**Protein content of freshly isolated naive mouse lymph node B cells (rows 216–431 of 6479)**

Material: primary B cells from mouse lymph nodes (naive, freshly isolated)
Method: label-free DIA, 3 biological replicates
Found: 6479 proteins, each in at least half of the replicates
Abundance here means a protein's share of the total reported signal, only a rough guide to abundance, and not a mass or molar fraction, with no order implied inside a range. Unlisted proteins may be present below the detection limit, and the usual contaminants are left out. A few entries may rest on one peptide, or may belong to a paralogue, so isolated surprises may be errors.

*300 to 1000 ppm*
Apoptotic chromatin condensation inducer in the nucleus (Acin1)
ATP-citrate synthase (Acly)
Alpha-actinin-1 (Actn1)
Alpha-actinin-4 (Actn4)
Alcohol dehydrogenase class-3 (Adh5)
Alpha-2-HS-glycoprotein (Ahsg)
THO complex subunit 4 (Alyref)
Annexin A5 (Anxa5)
AP-1 complex subunit beta-1 (Ap1b1)
Apoptosis inhibitor 5 (Api5)
Rho GTPase-activating protein 45 (Arhgap45)
Rho guanine nucleotide exchange factor 1 (Arhgef1)
Actin-related protein 2/3 complex subunit 5 (Arpc5)
Arf-GAP with SH3 domain, ANK repeat and PH domain-containing protein 2 (Asap2)
ATP synthase peripheral stalk subunit d, mitochondrial (Atp5pd)
ATP synthase peripheral stalk subunit OSCP, mitochondrial (Atp5po)
B-cell scaffold protein with ankyrin repeats (Bank1)
Myc box-dependent-interacting protein 1 (Bin1)
Cullin-associated NEDD8-dissociated protein 1 (Cand1)
Calnexin (Canx)
T-complex protein 1 subunit zeta (Cct6a)
T-complex protein 1 subunit eta (Cct7)
B-cell receptor CD22 (Cd22)
Cell division control protein 42 homolog (Cdc42)
Centrosomal protein of 162 kDa (Cep162)
Calponin-2 (Cnn2)
2',3'-cyclic-nucleotide 3'-phosphodiesterase (Cnp)
Coatomer subunit alpha (Copa)
Coronin-7 (Coro7)
Exportin-2 (Cse1l)
Cytoplasmic FMR1-interacting protein 1 (Cyfip1)
Aspartate--tRNA ligase, cytoplasmic (Dars1)
m7GpppX diphosphatase (Dcps)
DNA damage-binding protein 1 (Ddb1)
ATP-dependent RNA helicase DDX1 (Ddx1)
Spliceosome RNA helicase Ddx39b (Ddx39b)
ATP-dependent RNA helicase DDX3X (Ddx3x)
Protein DEK (Dek)
ATP-dependent RNA helicase DHX15 (Dhx15)
H/ACA ribonucleoprotein complex subunit DKC1 (Dkc1)
DnaJ homolog subfamily C member 9 (Dnajc9)
Dynamin-2 (Dnm2)
Dedicator of cytokinesis protein 8 (Dock8)
Dipeptidyl peptidase 3 (Dpp3)
Dihydropyrimidinase-related protein 2 (Dpysl2)
Elongation factor 1-delta (Eef1d)
Elongation factor 1-gamma (Eef1g)
Eukaryotic translation initiation factor 3 subunit A (Eif3a)
Eukaryotic initiation factor 4A-I (Eif4a1)
ELAV-like protein 1 (Elavl1)
Engulfment and cell motility protein 1 (Elmo1)
Echinoderm microtubule-associated protein-like 4 (Eml4)
Beta-enolase (Eno3)
Epoxide hydrolase 1 (Ephx1)
Bifunctional glutamate/proline--tRNA ligase (Eprs1)
Electron transfer flavoprotein subunit alpha, mitochondrial (Etfa)
Fermitin family homolog 3 (Fermt3)
Fumarate hydratase, mitochondrial (Fh)
Mitochondrial fission 1 protein (Fis1)
Formin-like protein 1 (Fmnl1)
Far upstream element-binding protein 1 (Fubp1)
RNA-binding protein FUS (Fus)
Q8GTPase, IMAP family member 7 (Gimap7)
Guanine nucleotide-binding protein G(i) subunit alpha-2 (Gnai2)
Guanine nucleotide-binding protein G(I)/G(S)/G(T) subunit beta-2 (Gnb2)
Glycerol-3-phosphate dehydrogenase 1-like protein (Gpd1l)
Glucose-6-phosphate isomerase (Gpi)
Glutathione peroxidase 1 (Gpx1)
Growth factor receptor-bound protein 2 (Grb2)
Glutathione S-transferase P 1 (Gstp1)
H-2 class I histocompatibility antigen, D-B alpha chain (H2-D1)
H-2 class I histocompatibility antigen, K-B alpha chain (H2-K1)
Trifunctional enzyme subunit beta, mitochondrial (Hadhb)
Host cell factor 1 (Hcfc1)
Heterogeneous nuclear ribonucleoprotein A0 (Hnrnpa0)
Heterogeneous nuclear ribonucleoprotein A/B (Hnrnpab)
Q3U8RRM domain-containing protein (Hnrnpr)
Heterogeneous nuclear ribonucleoprotein U-like protein 1 (Hnrnpul1)
Inositol monophosphatase 1 (Impa1)
Leukotriene A-4 hydrolase (Lta4h)
Matrin-3 (Matr3)
Methyl-CpG-binding protein 2 (Mecp2)
B-lymphocyte antigen CD20 (Ms4a1)
Cytochrome c oxidase subunit 2 (Mtco2)
Monofunctional C1-tetrahydrofolate synthase, mitochondrial (Mthfd1l)
Myosin regulatory light chain 12B (Myl12b)
Myosin light polypeptide 6 (Myl6)
Unconventional myosin-Ig (Myo1g)
Nuclear pore membrane glycoprotein 210 (Nup210)
2-oxoglutarate dehydrogenase complex component E1 (Ogdh)
Ig delta chain C region secreted form (P01881)
Protein disulfide-isomerase (P4hb)
Proliferation-associated protein 2G4 (Pa2g4)
Polyadenylate-binding protein 1 (Pabpc1)
Protein disulfide-isomerase A4 (Pdia4)
Protein disulfide-isomerase A6 (Pdia6)
Sister chromatid cohesion protein PDS5 homolog B (Pds5b)
Phosphatidylethanolamine-binding protein 1 (Pebp1)
Phosphoribosylformylglycinamidine synthase (Pfas)
Phosphoglycerate mutase 1 (Pgam1)
6-phosphogluconate dehydrogenase, decarboxylating (Pgd)
Prohibitin 1 (Phb1)
Prohibitin-2 (Phb2)
D-3-phosphoglycerate dehydrogenase (Phgdh)
Plectin (Plec)
Purine nucleoside phosphorylase (Pnp)
DNA-directed RNA polymerase II subunit RPB1 (Polr2a)
Peptidyl-prolyl cis-trans isomerase B (Ppib)
Serine/threonine-protein phosphatase PP1-gamma catalytic subunit (Ppp1cc)
Peroxiredoxin-2 (Prdx2)
Peroxiredoxin-5, mitochondrial (Prdx5)
Peroxiredoxin-6 (Prdx6)
Protein kinase C beta type (Prkcb)
Pre-mRNA-processing factor 19 (Prpf19)
Proteasome subunit alpha type-1 (Psma1)
Proteasome subunit alpha type-4 (Psma4)
Proteasome subunit alpha type-6 (Psma6)
Proteasome subunit alpha type-7 (Psma7)
Proteasome subunit beta type-1 (Psmb1)
Proteasome activator complex subunit 2 (Psme2)
Polypyrimidine tract-binding protein 3 (Ptbp3)
Protein-tyrosine kinase 2-beta (Ptk2b)
Ras-related protein Rab-11B (Rab11b)
Ras-related protein Rab-7a (Rab7a)
Ras-related protein Rap-1A (Rap1a)
RNA-binding protein 14 (Rbm14)
RNA-binding motif protein, X chromosome (Rbmx)
Regulator of chromosome condensation (Rcc1)
Ribonuclease inhibitor (Rnh1)
Large ribosomal subunit protein uL16 (Rpl10)
Large ribosomal subunit protein uL1 (Rpl10a)
Large ribosomal subunit protein uL5 (Rpl11)
Large ribosomal subunit protein uL11 (Rpl12)
Large ribosomal subunit protein eL13 (Rpl13)
Large ribosomal subunit protein eL14 (Rpl14)
Large ribosomal subunit protein uL22 (Rpl17)
Large ribosomal subunit protein eL20 (Rpl18a)
Large ribosomal subunit protein eL22 (Rpl22)
Large ribosomal subunit protein uL23 (Rpl23a)
Large ribosomal subunit protein eL24 (Rpl24)
Large ribosomal subunit protein eL27 (Rpl27)
Large ribosomal subunit protein uL3 (Rpl3)
Large ribosomal subunit protein eL30 (Rpl30)
Large ribosomal subunit protein uL4 (Rpl4)
Large ribosomal subunit protein uL18 (Rpl5)
Large ribosomal subunit protein uL30 (Rpl7)
Large ribosomal subunit protein uL2 (Rpl8)
Large ribosomal subunit protein P2 (Rplp2)
Dolichyl-diphosphooligosaccharide--protein glycosyltransferase subunit 1 (Rpn1)
Small ribosomal subunit protein uS17 (Rps11)
Small ribosomal subunit protein eS12 (Rps12)
Small ribosomal subunit protein uS11 (Rps14)
Small ribosomal subunit protein uS8 (Rps15a)
Small ribosomal subunit protein uS9 (Rps16)
Small ribosomal subunit protein eS17 (Rps17)
Small ribosomal subunit protein uS13 (Rps18)
Small ribosomal subunit protein uS5 (Rps2)
Small ribosomal subunit protein uS10 (Rps20)
Small ribosomal subunit protein uS12 (Rps23)
Small ribosomal subunit protein eS25 (Rps25)
Small ribosomal subunit protein uS7 (Rps5)
Small ribosomal subunit protein eS6 (Rps6)
Small ribosomal subunit protein eS7 (Rps7)
Small ribosomal subunit protein uS4 (Rps9)
RuvB-like 1 (Ruvbl1)
RuvB-like 2 (Ruvbl2)
Succinate dehydrogenase [ubiquinone] flavoprotein subunit, mitochondrial (Sdha)
SERPINE1 mRNA-binding protein 1 (Serbp1)
Splicing factor 3A subunit 1 (Sf3a1)
Splicing factor 3B subunit 1 (Sf3b1)
Splicing factor 3B subunit 2 (Sf3b2)
SH3 domain-binding glutamic acid-rich-like protein 3 (Sh3bgrl3)
SH3 domain-containing kinase-binding protein 1 (Sh3kbp1)
Electrogenic aspartate/glutamate antiporter SLC25A12, mitochondrial (Slc25a12)
SWI/SNF-related matrix-associated actin-dependent regulator of chromatin subfamily A member 5 (Smarca5)
Structural maintenance of chromosomes protein 1A (Smc1a)
Structural maintenance of chromosomes protein 3 (Smc3)
Structural maintenance of chromosomes flexible hinge domain-containing protein 1 (Smchd1)
Small nuclear ribonucleoprotein Sm D1 (Snrpd1)
Small nuclear ribonucleoprotein Sm D2 (Snrpd2)
Small nuclear ribonucleoprotein Sm D3 (Snrpd3)
NHP2-like protein 1 (Snu13)
Superoxide dismutase [Cu-Zn] (Sod1)
Nuclear autoantigen Sp-100 (Sp100)
Sorcin (Sri)
Serine/arginine-rich splicing factor 2 (Srsf2)
Serine/arginine-rich splicing factor 7 (Srsf7)
Lupus La protein homolog (Ssb)
FACT complex subunit SSRP1 (Ssrp1)
Signal transducer and activator of transcription 1 (Stat1)
Stress-induced-phosphoprotein 1 (Stip1)
Small ubiquitin-related modifier 3 (Sumo3)
FACT complex subunit SPT16 (Supt16h)
Antigen peptide transporter 2 (Tap2)
Tapasin (Tapbp)
Transcription elongation factor A protein 1 (Tcea1)
Treacle protein (Tcof1)
Thymosin beta-4 (Tmsb4x)
Tropomyosin alpha-4 chain (Tpm4)
Tubulin beta-2A chain (Tubb2a)
Tubulin beta-5 chain (Tubb5)
Elongation factor Tu, mitochondrial (Tufm)
Splicing factor U2AF 65 kDa subunit (U2af2)
SUMO-conjugating enzyme UBC9 (Ube2i)
Ubiquitin-conjugating enzyme E2 N (Ube2n)
UDP-glucose:glycoprotein glucosyltransferase 1 (Uggt1)
Cytochrome b-c1 complex subunit 1, mitochondrial (Uqcrc1)
Cytochrome b-c1 complex subunit 2, mitochondrial (Uqcrc2)
Ubiquitin carboxyl-terminal hydrolase 5 (Usp5)
Vasodilator-stimulated phosphoprotein (Vasp)
Non-selective voltage-gated ion channel VDAC2 (Vdac2)
Non-selective voltage-gated ion channel VDAC3 (Vdac3)
WD repeat- and FYVE domain-containing protein 4 (Wdfy4)
Exportin-1 (Xpo1)
14-3-3 protein epsilon (Ywhae)
14-3-3 protein theta (Ywhaq)